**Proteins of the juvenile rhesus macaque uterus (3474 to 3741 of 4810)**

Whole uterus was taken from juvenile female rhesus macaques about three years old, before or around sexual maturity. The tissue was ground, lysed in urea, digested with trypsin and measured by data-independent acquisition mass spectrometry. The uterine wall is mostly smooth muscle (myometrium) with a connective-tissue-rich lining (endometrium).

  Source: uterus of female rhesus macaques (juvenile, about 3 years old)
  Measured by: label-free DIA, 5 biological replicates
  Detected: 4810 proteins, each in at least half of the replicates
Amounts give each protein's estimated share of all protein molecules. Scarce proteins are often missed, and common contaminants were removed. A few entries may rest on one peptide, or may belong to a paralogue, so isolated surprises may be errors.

Id,Accession,Name,Amount (ppm),Found in
NTMT1,F7HMB4,N-terminal Xaa-Pro-Lys N-methyltransferase 1,6.2,4/5
SIAE,F6THI3,Sialate O-acetylesterase,6.2,4/5
EGK_13952,G7MLX3,Frizzled-1,6.2,3/5
C1R,H9FZ50,Complement C1r subcomponent,6.2,5/5
CYRIA,F6UFH8,CYFIP related Rac1 interactor A,6.2,3/5
EGK_07760,G7NGA0,"Frataxin, mitochondrial",6.2,3/5
F7CM14,F7CM14,,6.2,4/5
F6WI08,F6WI08,,6.1,5/5
RFC2,F7HAF1,Replication factor C subunit 2,6.1,3/5
A0A1D5QBM1,A0A1D5QBM1,,6.1,5/5
HSPA13,F7GMR0,Heat shock 70 kDa protein 13,6.1,4/5
C8orf55,H9F7G9,Protein THEM6,6.1,4/5
PDXDC1,A0A1D5Q336,Pyridoxal-dependent decarboxylase domain-containing protein 1,6.1,4/5
TMX1,F7FWZ6,Thioredoxin-related transmembrane protein 1,6.1,4/5
F7HTP1,F7HTP1,,6.1,3/5
PAAF1,F7A0V2,Proteasomal ATPase associated factor 1,6.1,5/5
TBCE,F6VBW2,Tubulin-specific chaperone E,6.1,5/5
LRRC8C,F7HLE0,Volume-regulated anion channel subunit LRRC8C,6.1,3/5
SYNE2,A0A1D5R2A3,Nesprin-2,6.1,4/5
ENPEP,F7GTW9,Aminopeptidase,6.1,5/5
VASN,I0FP13,Vasorin,6.1,5/5
PRCC,F7GLP8,Proline rich mitotic checkpoint control factor,6.1,3/5
ITSN1,A0A1D5Q3A8,Intersectin-1,6.1,4/5
GMDS,F6W0W9,"GDP-mannose 4,6 dehydratase",6.1,5/5
DDX41,F7G4G3,Probable ATP-dependent RNA helicase DDX41,6.1,3/5
IGFBP4,F7HF07,Insulin-like growth factor-binding protein 4,6.1,4/5
F7GLH7,F7GLH7,,6.1,4/5
GMPR2,F7FJQ6,GMP reductase,6.1,5/5
MAN2C1,F7H5Z4,Alpha-mannosidase 2C1,6.1,5/5
F7C878,F7C878,,6.1,5/5
PPIL4,A0A1D5Q9L9,Peptidyl-prolyl cis-trans isomerase,6,4/5
F6ZV06,F6ZV06,,6,4/5
CNOT2,A0A1D5Q7D4,CCR4-NOT transcription complex subunit 2,6,5/5
DMAC2L,A0A1D5R4H8,"ATP synthase subunit s, mitochondrial",6,5/5
C6,F7HG52,Complement component C6,6,5/5
EMC1,F7HK17,ER membrane protein complex subunit 1,6,4/5
ANPEP,F6VKN1,Aminopeptidase,6,3/5
ALDH18A1,G7N2M0,Delta-1-pyrroline-5-carboxylate synthase,6,4/5
FMNL3,H9ZF47,Formin-like protein 3 isoform 1,6,3/5
EGK_18436,G7MYY1,Protein sel-1 homolog 1,6,3/5
A0A1D5R8E6,A0A1D5R8E6,Zinc finger HIT domain-containing protein 3,6,4/5
MRPL1,F6UB30,Large ribosomal subunit protein uL1m,6,4/5
HTATSF1,F7HDT6,17S U2 SnRNP complex component HTATSF1,6,4/5
FGL2,F7HKS2,Fibroleukin,6,5/5
SRPK2,A0A1D5Q4Z0,SRSF protein kinase 2,6,4/5
MAP2K3,F6UE97,mitogen-activated protein kinase kinase,6,5/5
EIF2D,F7GX43,Eukaryotic translation initiation factor 2D,6,4/5
SMCHD1,H9FRZ8,Structural maintenance of chromosomes flexible hinge domain-containing protein 1,6,4/5
PRKAR1B,H9FX11,Protein kinase cAMP-dependent type I regulatory subunit beta,6,5/5
ZMPSTE24,A0A1D5Q518,CAAX prenyl protease,6,4/5
BORCS5,A0A1D5QKR1,BLOC-1-related complex subunit 5,6,5/5
COMMD2,F6XXB1,COMM domain containing 2,6,5/5
ACBD3,F6QTK2,Golgi resident protein GCP60,6,5/5
TUBGCP2,F6VFC0,Gamma-tubulin complex component,6,5/5
COMMD8,A0A1D5Q369,COMM domain containing 8,6,5/5
F6R5H2,F6R5H2,,6,5/5
USP47,F6WNB6,Ubiquitin carboxyl-terminal hydrolase 47,5.9,5/5
THOC3,F6Y3W7,THO complex subunit 3,5.9,3/5
CHRDL1,F6W0P3,Chordin like 1,5.9,4/5
EGK_01226,G7MDH4,U4/U6 small nuclear ribonucleoprotein Prp3,5.9,3/5
RCOR3,A0A1D5R2W6,REST corepressor 3,5.9,3/5
EGK_14763,G7MRN5,Antigen peptide transporter 2,5.9,4/5
MACF1,A0A1D5QD28,Microtubule actin crosslinking factor 1,5.9,5/5
F6Y8E2,F6Y8E2,,5.9,5/5
EGK_14674,G7MRF5,Small ribosomal subunit protein mS40,5.9,4/5
LOC714226,A0A1D5QBZ2,Uncharacterized protein,5.9,4/5
PRKCH,F7BUZ1,protein kinase C,5.9,4/5
SHOC2,A0A1D5Q2D5,Leucine-rich repeat protein SHOC-2,5.9,4/5
A0A1D5QYN4,A0A1D5QYN4,,5.9,3/5
POGZ,A0A1D5QVH4,Pogo transposable element with ZNF domain,5.9,3/5
A0A1D5RFK3,A0A1D5RFK3,,5.9,5/5
F7HSA4,F7HSA4,,5.9,4/5
PDK3,A0A1D5Q6T5,Protein-serine/threonine kinase,5.9,5/5
MOV10,F6R5B1,RNA helicase,5.9,5/5
OGT,H9G0W3,UDP-N-acetylglucosamine--peptide N-acetylglucosaminyltransferase 110 kDa subunit,5.9,3/5
ZNF22,F6VBL3,Zinc finger protein 22,5.9,5/5
PPP6R3,A0A1D5QT84,Protein phosphatase 6 regulatory subunit 3,5.9,4/5
PI4KA,F6XII4,Phosphatidylinositol 4-kinase alpha,5.9,4/5
A0A1D5QJG0,A0A1D5QJG0,,5.9,5/5
F6VAQ6,F6VAQ6,,5.9,5/5
DTYMK,F7H337,Thymidylate kinase,5.9,4/5
NRAS,A0A1D5QQS3,small monomeric GTPase,5.9,5/5
SELENOF,A0A1D5R8W7,Selenoprotein F,5.8,5/5
DARS2,F6UXG7,"Aspartate--tRNA ligase, mitochondrial",5.8,5/5
SRPRB,F7DHR2,Signal recognition particle receptor subunit beta,5.8,5/5
EGK_16541,G7MU69,"Neurolysin, mitochondrial",5.8,4/5
EP400,F7F7Z2,E1A-binding protein p400,5.8,3/5
F7G9T2,F7G9T2,,5.8,4/5
ABR,F6Y9W7,Active breakpoint cluster region-related protein,5.8,4/5
FIBP,F7F859,FGF1 intracellular binding protein,5.8,5/5
MRPL18,F7DDE3,Large ribosomal subunit protein uL18m,5.8,4/5
F7F4P7,F7F4P7,,5.8,4/5
PTPRG,F7EHH7,Receptor-type tyrosine-protein phosphatase gamma,5.8,4/5
B3GNT4,F7E7L3,Hexosyltransferase,5.8,5/5
F7CRC2,F7CRC2,,5.8,3/5
EGK_18884,G7MZ70,Ankyrin-1,5.8,5/5
LRRFIP2,A0A1D5R5D4,Leucine-rich repeat flightless-interacting protein 2,5.8,4/5
GIT1,A0A1D5QJ24,GIT ArfGAP 1,5.8,4/5
WDR13,F6S8M5,WD repeat-containing protein 13,5.8,5/5
F6RJP2,F6RJP2,,5.8,5/5
TRIM47,F7HF49,E3 ubiquitin-protein ligase TRIM47,5.7,4/5
SMARCA1,F7F0X3,"SWI/SNF related, matrix associated, actin dependent regulator of chromatin, subfamily a, member 1",5.7,4/5
F6S099,F6S099,,5.7,5/5
NUDT9,G7MTD1,"ADP-ribose pyrophosphatase, mitochondrial",5.7,5/5
EP300,A0A1D5QCQ3,histone acetyltransferase,5.7,4/5
DNAJB2,F7H087,DnaJ heat shock protein family (Hsp40) member B2,5.7,4/5
EGK_02883,G7N3G3,Tankyrase 1-binding protein C-terminal domain-containing protein,5.7,4/5
DENND10,H9EVJ4,DENN domain containing 10,5.7,5/5
A0A1D5RE67,A0A1D5RE67,,5.7,3/5
ABL1,F7EH78,Tyrosine-protein kinase,5.7,5/5
PDS5A,F6UEY4,PDS5 cohesin associated factor A,5.7,4/5
CIAPIN1,G7NPU5,Anamorsin,5.7,4/5
SEC63,F7FPB6,Translocation protein SEC63 homolog,5.7,5/5
MRC1,F6PK24,Macrophage mannose receptor 1,5.7,5/5
PKN1,A0A1D5QRX5,Serine/threonine-protein kinase N1,5.7,5/5
EGK_18504,G7MW28,Serpin domain-containing protein,5.7,5/5
EGK_09052,G7NH12,Cytosolic endo-beta-N-acetylglucosaminidase,5.7,4/5
POLB,I0FSR3,DNA polymerase,5.7,3/5
RABIF,F6TLX9,Guanine nucleotide exchange factor MSS4,5.7,4/5
PNKP,F6PK17,Bifunctional polynucleotide phosphatase/kinase,5.7,4/5
TANC1,F7HQW1,Protein TANC1 isoform 1,5.7,4/5
RPTOR,H9EN45,Regulatory-associated protein of mTOR,5.7,5/5
RIMOC1,G7MV59,RAB7A interacting MON1-CCZ1 complex subunit 1,5.7,5/5
IK,H9EPN6,IK cytokine,5.7,4/5
A0A1D5QWW6,A0A1D5QWW6,,5.7,5/5
EGK_06490,G7NDX5,Lymphatic vessel endothelial hyaluronic acid receptor 1,5.7,5/5
ELMO1,F7DM33,Engulfment and cell motility 1,5.7,5/5
A0A1D5RAZ0,A0A1D5RAZ0,,5.7,5/5
DOCK1,F6YN59,Dedicator of cytokinesis 1,5.7,5/5
EGK_08151,G7NIH5,Uncharacterized protein,5.7,3/5
WDR59,F6S4Q9,GATOR2 complex protein WDR59,5.7,3/5
EGK_06042,G7NCH5,Menin,5.7,4/5
A0A1D5RL41,A0A1D5RL41,,5.7,5/5
PTPMT1,F6ZLY2,Phosphatidylglycerophosphatase and protein-tyrosine phosphatase 1,5.6,4/5
LCMT1,F6RCY5,Leucine carboxyl methyltransferase 1,5.6,4/5
STARD9,F7HKX6,StAR-related lipid transfer protein 9,5.6,5/5
CARS2,H9F349,"Probable cysteine--tRNA ligase, mitochondrial",5.6,5/5
F7H8A9,F7H8A9,,5.6,4/5
EIF2B1,H9ETU6,Translation initiation factor eIF2B subunit alpha,5.6,5/5
BCAS2,H9F9U8,Pre-mRNA-splicing factor SPF27,5.6,4/5
SUPT6H,G7NGK3,Transcription elongation factor SPT6,5.6,4/5
TNPO3,A0A1D5Q969,Transportin-3,5.6,5/5
GNPDA2,H9ENJ8,Glucosamine-6-phosphate isomerase,5.6,5/5
STK10,I0FI40,non-specific serine/threonine protein kinase,5.6,5/5
PKLR,F7FI39,Pyruvate kinase,5.6,5/5
F6S703,F6S703,,5.6,4/5
ZCCHC8,F7GKW0,Zinc finger CCHC domain-containing protein 8,5.6,3/5
A0A1D5QGY9,A0A1D5QGY9,,5.6,4/5
ATG7,F7ESQ7,Ubiquitin-like modifier-activating enzyme ATG7,5.6,4/5
PIK3R1,F7BZL6,Phosphatidylinositol 3-kinase regulatory subunit alpha,5.6,5/5
FBLIM1,F7FNP3,Filamin-binding LIM protein 1,5.6,5/5
H9FPF5,H9FPF5,,5.6,5/5
F7GSN5,F7GSN5,,5.6,4/5
A0A1D5RKH0,A0A1D5RKH0,,5.6,3/5
EIF5B,A0A1D5Q0Z8,Eukaryotic translation initiation factor 5B,5.6,5/5
MAGED1,F7HFL1,MAGE family member D1,5.6,4/5
EGK_18377,G7MYT2,"Iron-sulfur cluster assembly 2 homolog, mitochondrial",5.6,4/5
POLR2C,F6VRF4,DNA-directed RNA polymerase II subunit RPB3,5.6,5/5
ISCA1,F7FEI1,"Iron-sulfur cluster assembly 1 homolog, mitochondrial",5.6,4/5
MMRN2,F7H4X6,Multimerin-2,5.6,5/5
DCAF7,G7NJ76,DDB1- and CUL4-associated factor 7,5.6,4/5
POLR2G,A0A1D5R0T0,DNA-directed RNA polymerase subunit,5.5,5/5
ACAA1,F6VRL3,Acetyl-CoA acyltransferase 1,5.5,5/5
F6UW16,F6UW16,,5.5,5/5
ACSS2,F7EMD9,"Acetyl-coenzyme A synthetase, cytoplasmic",5.5,4/5
BCS1L,F7HF82,Mitochondrial chaperone BCS1,5.5,4/5
PELP1,F6QPZ9,"Proline, glutamate and leucine rich protein 1",5.5,4/5
PLRG1,F6UZN9,Pleiotropic regulator 1,5.5,5/5
ATAD1,A0A1D5R0U6,Outer mitochondrial transmembrane helix translocase,5.5,4/5
PLCG1,A0A1D5RKE8,"1-phosphatidylinositol 4,5-bisphosphate phosphodiesterase gamma",5.5,5/5
SNAP29,F6UFJ7,Synaptosomal-associated protein 29,5.5,5/5
SAP30BP,F7DZ34,SAP30 binding protein,5.5,5/5
F7HRB8,F7HRB8,,5.5,4/5
POLDIP2,A0A1D5Q5R0,Polymerase delta-interacting protein 2,5.5,4/5
SMAD4,A0A1D5QTT6,Mothers against decapentaplegic homolog,5.5,5/5
FBP1,F6YGC3,"Fructose-1,6-bisphosphatase 1",5.5,3/5
A0A1D5RKX6,A0A1D5RKX6,,5.5,3/5
EGK_12814,F6Q006,Copine-2,5.5,5/5
CCDC9,A0A1D5QV08,Coiled-coil domain containing 9,5.5,3/5
PHLDB2,F6YZI6,Pleckstrin homology like domain family B member 2,5.5,4/5
F6RUW5,F6RUW5,,5.5,5/5
EGK_03208,G7N4F7,Ethanolamine kinase,5.5,5/5
F7EI81,F7EI81,,5.5,5/5
F6W1N3,F6W1N3,,5.5,5/5
LIPT2,F6XJJ8,"Octanoyl-[acyl-carrier-protein]:protein N-octanoyltransferase LIPT2, mitochondrial",5.5,3/5
TOR1A,H9FQW3,Torsin,5.4,3/5
IGFBP7,F6QI33,Insulin-like growth factor-binding protein 7,5.4,3/5
LTF,F7BYZ5,Lactotransferrin,5.4,5/5
GALNS,F7DJ55,N-acetylgalactosamine-6-sulfatase,5.4,5/5
TMEM245,F6YZK4,Transmembrane protein 245,5.4,4/5
MEAF6,A0A1D5RDZ0,Chromatin modification-related protein MEAF6,5.4,3/5
F7HQM6,F7HQM6,,5.4,4/5
A0A1D5QA12,A0A1D5QA12,,5.4,4/5
HINT2,F7GRL0,Histidine triad nucleotide binding protein 2,5.4,5/5
WRNIP1,H9FXB7,ATPase WRNIP1,5.4,3/5
A0A1D5Q911,A0A1D5Q911,,5.4,4/5
CAMK1,F7B069,calcium/calmodulin-dependent protein kinase,5.4,4/5
SMYD5,F7FKQ3,Protein-lysine N-trimethyltransferase SMYD5,5.4,4/5
HERC4,F7FBK1,HECT-type E3 ubiquitin transferase,5.4,4/5
SGTB,F6WDT2,Small glutamine-rich tetratricopeptide repeat-containing protein beta,5.4,4/5
EGK_07308,G7NFR8,Protein SET,5.4,4/5
GDPGP1,F7FPR4,GDP-D-glucose phosphorylase 1,5.4,4/5
A0A1D5Q4C8,A0A1D5Q4C8,,5.4,3/5
STRN4,H9FTJ7,Striatin-4,5.4,4/5
EGK_13027,G7NR42,Synaptic vesicle membrane protein VAT-1-like protein-like protein,5.4,5/5
F6QQW8,F6QQW8,,5.4,3/5
DDX18,H9G1D5,ATP-dependent RNA helicase,5.3,4/5
LOC717595,F6WSI0,Metaxin-1,5.3,4/5
BLOC1S3,F6U731,Biogenesis of lysosome-related organelles complex 1 subunit 3,5.3,3/5
CHCHD7,A0A1D5QID8,Coiled-coil-helix-coiled-coil-helix domain-containing protein 7,5.3,3/5
TRAPPC1,F6Z280,Potassium voltage-gated channel subfamily A regulatory beta subunit 3,5.3,5/5
A0A1D5Q3Z5,A0A1D5Q3Z5,,5.3,3/5
EGK_13300,G7MN21,Protein eva-1 homolog C,5.3,5/5
FGFR1,F7A4R9,Fibroblast growth factor receptor,5.3,4/5
F7FXC0,F7FXC0,,5.3,3/5
ARRB2,F6UHL5,Beta-arrestin-2,5.3,3/5
EGK_11301,G7MKC1,N-alpha-acetyltransferase 50,5.3,5/5
SNX15,F7DG00,Sorting nexin-15,5.3,5/5
A0A1D5QCQ2,A0A1D5QCQ2,,5.3,4/5
A0A1D5RK71,A0A1D5RK71,,5.3,4/5
DCAKD,F6ZK89,Dephospho-CoA kinase domain-containing protein,5.3,3/5
APOM,F7CSV4,Apolipoprotein M,5.3,4/5
EGK_04221,G7N5Q2,Phospholipase B-like,5.3,3/5
MYO3B,F7GE62,non-specific serine/threonine protein kinase,5.3,3/5
A0A1D5Q1H9,A0A1D5Q1H9,,5.3,5/5
F7GGT6,F7GGT6,,5.2,4/5
EGK_19734,G7N264,Small ribosomal subunit protein bS16m,5.2,4/5
ALG5,A0A1D5RI13,Dolichyl-phosphate beta-glucosyltransferase,5.2,3/5
ATM,F6XCB4,Serine-protein kinase ATM,5.2,3/5
NEU1,F7EZS0,Sialidase-1,5.2,5/5
GOLPH3,H9EPH9,Golgi phosphoprotein 3,5.2,5/5
RAC2,H9ZBW4,small monomeric GTPase,5.2,4/5
A0A1D5QCE9,A0A1D5QCE9,,5.2,4/5
SNX17,A0A1D5QIM9,Sorting nexin-17,5.2,4/5
STAG1,A0A1D5QR54,Cohesin subunit SA,5.2,4/5
A0A1D5Q0A6,A0A1D5Q0A6,,5.2,5/5
EXOC8,F7BWL3,Exocyst complex component 8,5.2,5/5
TP53I3,F7BUD1,Quinone oxidoreductase PIG3 isoform 1,5.2,5/5
TIMM44,F7HS29,Mitochondrial import inner membrane translocase subunit TIM44,5.2,5/5
A0A1D5QTZ3,A0A1D5QTZ3,,5.2,3/5
SH3D19,A0A1D5QUV7,SH3 domain-containing protein 19,5.2,4/5
BCL2L13,G7N374,Bcl-2-like protein 13,5.2,5/5
AGPAT1,F6V4S7,1-acyl-sn-glycerol-3-phosphate acyltransferase,5.2,4/5
W5QVR7,W5QVR7,Complement factor H-related 3-like protein,5.2,3/5
LNPEP,F7A1I2,Leucyl-cystinyl aminopeptidase,5.2,5/5
RDH5,A0A1D5RBW9,Biogenesis of lysosome-related organelles complex 1 subunit 1,5.2,4/5
CDK5RAP3,H9EVR2,CDK5 regulatory subunit-associated protein 3,5.2,4/5
RBM15,F6V5Q1,RNA-binding protein 15,5.2,3/5
EXOC4,G7MME5,Exocyst complex component Sec8,5.2,5/5
EGK_02501,G7N521,Alpha-1-syntrophin,5.2,5/5
C5,F7GHV1,Complement C5,5.2,5/5
TMEM65,H9F877,Transmembrane protein 65,5.2,4/5
B6CJX9,B6CJX9,,5.1,5/5
A0A1D5QW19,A0A1D5QW19,,5.1,5/5
DDX50,A0A1D5QBU0,ATP-dependent RNA helicase DDX50,5.1,3/5
MZT1,G7NJF0,Mitotic-spindle organizing protein 1,5.1,4/5
A0A1D5R6M4,A0A1D5R6M4,,5.1,4/5
A0A1D5RCP6,A0A1D5RCP6,,5.1,5/5
MOB3A,F7GD10,MOB kinase activator 3A,5.1,4/5
TEAD1,A0A1D5QQQ0,TEA domain transcription factor 1,5.1,3/5
MYO18A,A0A1D5QF42,Unconventional myosin-XVIIIa,5.1,4/5
DOCK7,F6X070,Dedicator of cytokinesis 7,5.1,5/5
FBLN2,F6UHI1,Fibulin-2,5.1,5/5
RBM22,F6PL59,Pre-mRNA-splicing factor RBM22,5.1,4/5
CHPT1,H9EVL8,Cholinephosphotransferase 1,5.1,3/5
CACNB3,A0A1D5Q085,Voltage-dependent L-type calcium channel subunit beta-3,5.1,3/5
WDR33,F6SBK9,pre-mRNA 3' end processing protein WDR33,5.1,3/5
RASL12,I0FSB9,Ras-like protein family member 12,5.1,4/5